Plasmodium falciparum ACT2 – Actin-2

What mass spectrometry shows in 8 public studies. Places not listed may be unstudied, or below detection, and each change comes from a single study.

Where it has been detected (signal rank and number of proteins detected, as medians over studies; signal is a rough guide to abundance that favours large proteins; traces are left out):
- ookinetes: #75 of 1400 (1 study)
- cultured cells: #160 of 3500 (3 studies, 120 to 280)
- stage V gametocytes: #170 of 2300 (1 study)
- gametocytes: #300 of 3300 (2 studies, 270 to 340)
- asexual blood stage (Plasmodium falciparum with Homo sapiens): #420 of 5900 (1 study)

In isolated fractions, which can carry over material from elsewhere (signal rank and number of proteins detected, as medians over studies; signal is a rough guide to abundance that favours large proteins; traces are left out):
- gametocytes, 35-45% sucrose fraction: #490 of 1700 (1 study)
- gametocytes, 45-60% sucrose fraction: #510 of 1700 (1 study)